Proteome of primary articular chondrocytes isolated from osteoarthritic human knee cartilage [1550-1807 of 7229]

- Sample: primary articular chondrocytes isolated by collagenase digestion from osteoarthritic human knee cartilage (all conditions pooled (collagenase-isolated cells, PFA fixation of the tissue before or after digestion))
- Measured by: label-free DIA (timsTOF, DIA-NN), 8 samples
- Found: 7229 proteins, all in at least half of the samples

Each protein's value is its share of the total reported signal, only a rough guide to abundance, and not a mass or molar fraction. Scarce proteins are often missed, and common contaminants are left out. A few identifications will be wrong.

- PDXDC1 – Pyridoxal-dependent decarboxylase domain-containing protein 1  100 ppm
- DERL1 – Derlin-1  100 ppm
- ARFGAP1 – ADP-ribosylation factor GTPase-activating protein 1  100 ppm
- SELENOM – Selenoprotein M  100 ppm
- CCS – Copper chaperone for superoxide dismutase  100 ppm
- SEC63 – Translocation protein SEC63 homolog  100 ppm
- THYN1 – Thymocyte nuclear protein 1  100 ppm
- PROCR – Endothelial protein C receptor  100 ppm
- STAT1 – Signal transducer and activator of transcription 1-alpha/beta  100 ppm
- GRN – Progranulin  100 ppm
- DKC1 – H/ACA ribonucleoprotein complex subunit DKC1  100 ppm
- MACF1 – Microtubule-actin cross-linking factor 1, isoforms 1/2/3/4/5  99 ppm
- NFIC – Nuclear factor 1 C-type  99 ppm
- GOLPH3 – Golgi phosphoprotein 3  99 ppm
- GATD3 – Glutamine amidotransferase-like class 1 domain-containing protein 3, mitochondrial  99 ppm
- ISOC1 – Isochorismatase domain-containing protein 1  99 ppm
- UBA3 – NEDD8-activating enzyme E1 catalytic subunit  99 ppm
- DNMT1 – DNA (cytosine-5)-methyltransferase 1  98 ppm
- ACADM – Medium-chain specific acyl-CoA dehydrogenase, mitochondrial  98 ppm
- CCN2 – CCN family member 2  98 ppm
- SMC1A – Structural maintenance of chromosomes protein 1A  98 ppm
- RDX – Radixin  98 ppm
- RPS23 – Small ribosomal subunit protein uS12  98 ppm
- VWA5A – von Willebrand factor A domain-containing protein 5A  98 ppm
- RAB11FIP5 – Rab11 family-interacting protein 5  98 ppm
- ITGB5 – Integrin beta-5  98 ppm
- ATP5MJ – ATP synthase F(0) complex subunit j, mitochondrial  98 ppm
- RRP1B – Ribosomal RNA processing protein 1 homolog B  98 ppm
- ABI1 – Abl interactor 1  98 ppm
- EPS8 – Epidermal growth factor receptor kinase substrate 8  97 ppm
- NHP2 – H/ACA ribonucleoprotein complex subunit 2  97 ppm
- AAMDC – Mth938 domain-containing protein  97 ppm
- CDV3 – Protein CDV3 homolog  97 ppm
- PURB – Transcriptional regulator protein Pur-beta  97 ppm
- ISG20 – Interferon-stimulated gene 20 kDa protein  97 ppm
- PAK2 – Serine/threonine-protein kinase PAK 2  97 ppm
- SHMT1 – Serine hydroxymethyltransferase, cytosolic  97 ppm
- CBR3 – Carbonyl reductase [NADPH] 3  97 ppm
- SOX9 – Transcription factor SOX-9  97 ppm
- HCFC1 – Host cell factor 1  97 ppm
- PTRH2 – Peptidyl-tRNA hydrolase 2, mitochondrial  97 ppm
- CACYBP – Calcyclin-binding protein  97 ppm
- ILVBL – 2-hydroxyacyl-CoA lyase 2  97 ppm
- LSM7 – U6 snRNA-associated Sm-like protein LSm7  96 ppm
- HSPG2 – Basement membrane-specific heparan sulfate proteoglycan core protein  96 ppm
- TMEM214 – Transmembrane protein 214  96 ppm
- SRP72 – Signal recognition particle subunit SRP72  96 ppm
- TIAL1 – Nucleolysin TIAR  96 ppm
- CCDC22 – Coiled-coil domain-containing protein 22  96 ppm
- GALNT12 – Polypeptide N-acetylgalactosaminyltransferase 12  96 ppm
- CTH – Cystathionine gamma-lyase  96 ppm
- CAMK1D – Calcium/calmodulin-dependent protein kinase type 1D  96 ppm
- UBA5 – Ubiquitin-like modifier-activating enzyme 5  96 ppm
- NUBP2 – Cytosolic Fe-S cluster assembly factor NUBP2  96 ppm
- ECI1 – Enoyl-CoA delta isomerase 1, mitochondrial  96 ppm
- BAX – Apoptosis regulator BAX  95 ppm
- ALDH16A1 – Aldehyde dehydrogenase family 16 member A1  95 ppm
- CNTFR – Ciliary neurotrophic factor receptor subunit alpha  95 ppm
- SNTB1 – Beta-1-syntrophin  95 ppm
- ILKAP – Integrin-linked kinase-associated serine/threonine phosphatase 2C  95 ppm
- FH – Fumarate hydratase, mitochondrial  95 ppm
- SRRM2 – Serine/arginine repetitive matrix protein 2  95 ppm
- BABAM2 – BRISC and BRCA1-A complex member 2  95 ppm
- EPN1 – Epsin-1  95 ppm
- VAPB – Vesicle-associated membrane protein-associated protein B/C  95 ppm
- UBA2 – SUMO-activating enzyme subunit 2  94 ppm
- SBDS – Ribosome maturation protein SBDS  94 ppm
- SMS – Spermine synthase  94 ppm
- NDUFV2 – NADH dehydrogenase [ubiquinone] flavoprotein 2, mitochondrial  94 ppm
- TYMP – Thymidine phosphorylase  94 ppm
- RDH11 – Retinol dehydrogenase 11  94 ppm
- RRP8 – Ribosomal RNA-processing protein 8  94 ppm
- YARS1 – Tyrosine--tRNA ligase, cytoplasmic  94 ppm
- RAPH1 – Ras-associated and pleckstrin homology domains-containing protein 1  94 ppm
- NUP155 – Nuclear pore complex protein Nup155  94 ppm
- FAM120A – Constitutive coactivator of PPAR-gamma-like protein 1  94 ppm
- CLNS1A – Methylosome subunit pICln  94 ppm
- ERI3 – ERI1 exoribonuclease 3  94 ppm
- DPM1 – Dolichol-phosphate mannosyltransferase subunit 1  94 ppm
- PPIL1 – Peptidyl-prolyl cis-trans isomerase-like 1  94 ppm
- ATL2 – Atlastin-2  93 ppm
- CTNNBL1 – Beta-catenin-like protein 1  93 ppm
- ASPN – Asporin  93 ppm
- ROCK2 – Rho-associated protein kinase 2  93 ppm
- CDIPT – CDP-diacylglycerol--inositol 3-phosphatidyltransferase  93 ppm
- ANGPTL2 – Angiopoietin-related protein 2  93 ppm
- MAPRE2 – Microtubule-associated protein RP/EB family member 2  92 ppm
- PSMG1 – Proteasome assembly chaperone 1  92 ppm
- INF2 – Inverted formin-2  92 ppm
- HLA-C – HLA class I histocompatibility antigen, C alpha chain  92 ppm
- CAT – Catalase  92 ppm
- ERO1A – ERO1-like protein alpha  92 ppm
- GPRASP1 – G-protein coupled receptor-associated sorting protein 1  92 ppm
- FUBP3 – Far upstream element-binding protein 3  92 ppm
- SUMO1 – Small ubiquitin-related modifier 1  92 ppm
- RELA – Transcription factor p65  92 ppm
- GPS1 – COP9 signalosome complex subunit 1  92 ppm
- PPP6C – Serine/threonine-protein phosphatase 6 catalytic subunit  91 ppm
- GTF2I – General transcription factor II-I  91 ppm
- SH3BP2 – SH3 domain-binding protein 2  91 ppm
- DCAKD – Dephospho-CoA kinase domain-containing protein  91 ppm
- FAF2 – FAS-associated factor 2  91 ppm
- EHD1 – EH domain-containing protein 1  91 ppm
- NME3 – Nucleoside diphosphate kinase 3  91 ppm
- APOE – Apolipoprotein E  91 ppm
- CNPY4 – Protein canopy homolog 4  91 ppm
- GOSR2 – Golgi SNAP receptor complex member 2  91 ppm
- DHODH – Dihydroorotate dehydrogenase (quinone), mitochondrial  90 ppm
- IARS2 – Isoleucine--tRNA ligase, mitochondrial  90 ppm
- ACOT1 – Acyl-coenzyme A thioesterase 1  90 ppm
- ACAA1 – 3-ketoacyl-CoA thiolase, peroxisomal  90 ppm
- STON1 – Stonin-1  90 ppm
- RPS6KA3 – Ribosomal protein S6 kinase alpha-3  90 ppm
- BROX – BRO1 domain-containing protein BROX  90 ppm
- SNAPIN – SNARE-associated protein Snapin  90 ppm
- GYS1 – Glycogen [starch] synthase, muscle  90 ppm
- FAM98B – Protein FAM98B  89 ppm
- PHKB – Phosphorylase b kinase regulatory subunit beta  89 ppm
- SNRPF – Small nuclear ribonucleoprotein F  89 ppm
- HAGH – Hydroxyacylglutathione hydrolase, mitochondrial  89 ppm
- PPP5C – Serine/threonine-protein phosphatase 5  89 ppm
- IVNS1ABP – Influenza virus NS1A-binding protein  89 ppm
- RBM25 – RNA-binding protein 25  89 ppm
- IDH3A – Isocitrate dehydrogenase [NAD] subunit alpha, mitochondrial  89 ppm
- DCUN1D1 – DCN1-like protein 1  89 ppm
- GSPT1 – Eukaryotic peptide chain release factor GTP-binding subunit ERF3A  89 ppm
- PALS2 – Protein PALS2  89 ppm
- NOP56 – Nucleolar protein 56  89 ppm
- EDF1 – Endothelial differentiation-related factor 1  89 ppm
- DDX19A – ATP-dependent RNA helicase DDX19A  89 ppm
- PDCD10 – Programmed cell death protein 10  88 ppm
- SNX6 – Sorting nexin-6  88 ppm
- TPM3 – Tropomyosin alpha-3 chain  88 ppm
- MAN2B1 – Lysosomal alpha-mannosidase  88 ppm
- SEC24A – Protein transport protein Sec24A  88 ppm
- CD109 – CD109 antigen  88 ppm
- RIDA – 2-iminobutanoate/2-iminopropanoate deaminase  88 ppm
- ALDH1A3 – Retinaldehyde dehydrogenase 3  88 ppm
- CDK5RAP3 – CDK5 regulatory subunit-associated protein 3  88 ppm
- IFT27 – Intraflagellar transport protein 27 homolog  88 ppm
- MINPP1 – Multiple inositol polyphosphate phosphatase 1  88 ppm
- STAM – Signal transducing adapter molecule 1  87 ppm
- PLOD3 – Multifunctional procollagen lysine hydroxylase and glycosyltransferase LH3  87 ppm
- RAB34 – Ras-related protein Rab-34  87 ppm
- PTGS1 – Prostaglandin G/H synthase 1  87 ppm
- AKT1 – RAC-alpha serine/threonine-protein kinase  87 ppm
- ACSL1 – Long-chain-fatty-acid--CoA ligase 1  87 ppm
- L3HYPDH – Trans-3-hydroxy-L-proline dehydratase  87 ppm
- NDUFS2 – NADH dehydrogenase [ubiquinone] iron-sulfur protein 2, mitochondrial  87 ppm
- EML3 – Echinoderm microtubule-associated protein-like 3  87 ppm
- IPO7 – Importin-7  87 ppm
- ACOT13 – Acyl-coenzyme A thioesterase 13  87 ppm
- PSMG3 – Proteasome assembly chaperone 3  87 ppm
- EML2 – Echinoderm microtubule-associated protein-like 2  87 ppm
- CRK – Adapter molecule crk  86 ppm
- MTCH1 – Mitochondrial carrier homolog 1  86 ppm
- SLC25A5 – ADP/ATP translocase 2  86 ppm
- GCSH – Glycine cleavage system H protein, mitochondrial  86 ppm
- GNL3 – Guanine nucleotide-binding protein-like 3  86 ppm
- NASP – Nuclear autoantigenic sperm protein  86 ppm
- RMDN1 – Regulator of microtubule dynamics protein 1  86 ppm
- TPP2 – Tripeptidyl-peptidase 2  86 ppm
- KIAA1671 – Uncharacterized protein KIAA1671  86 ppm
- MTCH2 – Mitochondrial carrier homolog 2  86 ppm
- PDE12 – 2',5'-phosphodiesterase 12  86 ppm
- GALNT1 – Polypeptide N-acetylgalactosaminyltransferase 1  86 ppm
- ZC3HAV1 – Zinc finger CCCH-type antiviral protein 1  86 ppm
- TSG101 – Tumor susceptibility gene 101 protein  86 ppm
- ATP2A2 – Sarcoplasmic/endoplasmic reticulum calcium ATPase 2  86 ppm
- UBFD1 – Ubiquitin domain-containing protein UBFD1  85 ppm
- CCNY – Cyclin-Y  85 ppm
- HSPH1 – Heat shock protein 105 kDa  85 ppm
- ATOX1 – Copper transport protein ATOX1  85 ppm
- TCEAL4 – Transcription elongation factor A protein-like 4  85 ppm
- MEMO1 – Protein MEMO1  85 ppm
- DERA – Deoxyribose-phosphate aldolase  85 ppm
- CUL3 – Cullin-3  85 ppm
- UBA6 – Ubiquitin-like modifier-activating enzyme 6  85 ppm
- DRG1 – Developmentally-regulated GTP-binding protein 1  85 ppm
- PFDN6 – Prefoldin subunit 6  85 ppm
- PDS5B – Sister chromatid cohesion protein PDS5 homolog B  85 ppm
- PTPRE – Receptor-type tyrosine-protein phosphatase epsilon  85 ppm
- GGCX – Vitamin K-dependent gamma-carboxylase  85 ppm
- UBXN1 – UBX domain-containing protein 1  84 ppm
- NMT1 – Glycylpeptide N-tetradecanoyltransferase 1  84 ppm
- ARFGAP2 – ADP-ribosylation factor GTPase-activating protein 2  84 ppm
- SWAP70 – Switch-associated protein 70  84 ppm
- ARFGAP3 – ADP-ribosylation factor GTPase-activating protein 3  84 ppm
- NDUFS8 – NADH dehydrogenase [ubiquinone] iron-sulfur protein 8, mitochondrial  84 ppm
- PPP1R12A – Protein phosphatase 1 regulatory subunit 12A  84 ppm
- DNM2 – Dynamin-2  84 ppm
- ARL6 – ADP-ribosylation factor-like protein 6  84 ppm
- ATP6V1E1 – V-type proton ATPase subunit E 1  84 ppm
- PTPN11 – Tyrosine-protein phosphatase non-receptor type 11  84 ppm
- TXNRD1 – Thioredoxin reductase 1, cytoplasmic  84 ppm
- CCAR1 – Cell division cycle and apoptosis regulator protein 1  84 ppm
- NTMT1 – N-terminal Xaa-Pro-Lys N-methyltransferase 1  84 ppm
- ACOT9 – Acyl-coenzyme A thioesterase 9, mitochondrial  84 ppm
- NFIX – Nuclear factor 1 X-type  84 ppm
- TOM1 – Target of Myb1 membrane trafficking protein  84 ppm
- CTNNA1 – Catenin alpha-1  84 ppm
- NMT2 – Glycylpeptide N-tetradecanoyltransferase 2  84 ppm
- SRSF5 – Serine/arginine-rich splicing factor 5  84 ppm
- SAFB – Scaffold attachment factor B1  84 ppm
- EIF4G2 – Eukaryotic translation initiation factor 4 gamma 2  84 ppm
- ALG5 – Dolichyl-phosphate beta-glucosyltransferase  83 ppm
- QNG1 – Queuosine 5'-phosphate N-glycosylase/hydrolase  83 ppm
- GAMT – Guanidinoacetate N-methyltransferase  83 ppm
- P3H3 – Prolyl 3-hydroxylase 3  83 ppm
- GRB2 – Growth factor receptor-bound protein 2  83 ppm
- PACSIN3 – Protein kinase C and casein kinase substrate in neurons protein 3  83 ppm
- EIF2B3 – Translation initiation factor eIF2B subunit gamma  83 ppm
- GLB1 – Beta-galactosidase  83 ppm
- SMU1 – WD40 repeat-containing protein SMU1  83 ppm
- SKIC3 – Superkiller complex protein 3  83 ppm
- RAP1B – Ras-related protein Rap-1b  83 ppm
- RBM12 – RNA-binding protein 12  82 ppm
- ZFYVE1 – Zinc finger FYVE domain-containing protein 1  82 ppm, seen in 7 of 8
- ATP2B1 – Plasma membrane calcium-transporting ATPase 1  82 ppm
- B2M – Beta-2-microglobulin  82 ppm
- PPP1CA – Serine/threonine-protein phosphatase PP1-alpha catalytic subunit  82 ppm
- RAD21 – Double-strand-break repair protein rad21 homolog  82 ppm
- EPHX1 – Epoxide hydrolase 1  82 ppm
- PMVK – Phosphomevalonate kinase  82 ppm
- KHDRBS1 – KH domain-containing, RNA-binding, signal transduction-associated protein 1  82 ppm
- AP1G1 – AP-1 complex subunit gamma-1  82 ppm
- DUT – Deoxyuridine 5'-triphosphate nucleotidohydrolase, mitochondrial  82 ppm
- SORBS3 – Vinexin  82 ppm
- SLC16A3 – Monocarboxylate transporter 4  81 ppm
- RUSF1 – RUS family member 1  81 ppm
- BBS4 – BBSome complex member BBS4  81 ppm
- BOLA2 – BolA-like protein 2  81 ppm
- TMTC1 – Protein O-mannosyl-transferase TMTC1  81 ppm
- SLC12A4 – Solute carrier family 12 member 4  81 ppm
- PDHA1 – Pyruvate dehydrogenase E1 component subunit alpha, somatic form, mitochondrial  81 ppm
- PHOSPHO1 – Phosphoethanolamine/phosphocholine phosphatase  81 ppm
- LGALSL – Galectin-related protein  81 ppm
- ATP6V1H – V-type proton ATPase subunit H  81 ppm
- RABL6 – Rab-like protein 6  81 ppm
- RHEB – GTP-binding protein Rheb  81 ppm
- TGFB1I1 – Transforming growth factor beta-1-induced transcript 1 protein  81 ppm
- CYB5B – Cytochrome b5 type B  81 ppm
- ARF5 – ADP-ribosylation factor 5  81 ppm
- THUMPD1 – THUMP domain-containing protein 1  80 ppm
- TST – Thiosulfate sulfurtransferase  80 ppm
- MAGOHB/MAGOH – Protein mago nashi homolog 2  80 ppm
- SHPRH – E3 ubiquitin-protein ligase SHPRH  80 ppm
- ESYT2 – Extended synaptotagmin-2  80 ppm
- CUL5 – Cullin-5  80 ppm
- GPX7 – Glutathione peroxidase 7  80 ppm
- ANKH – Mineralization regulator ANKH  80 ppm
- DNAJC2 – DnaJ homolog subfamily C member 2  80 ppm
- PPP2R2A – Serine/threonine-protein phosphatase 2A 55 kDa regulatory subunit B alpha isoform  80 ppm
- EIF2B2 – Translation initiation factor eIF2B subunit beta  80 ppm
- MSMO1 – Methylsterol monooxygenase 1  80 ppm
- PDCD4 – Programmed cell death protein 4  80 ppm
- IDH3B – Isocitrate dehydrogenase [NAD] subunit beta, mitochondrial  80 ppm
- LIG3 – DNA ligase 3  80 ppm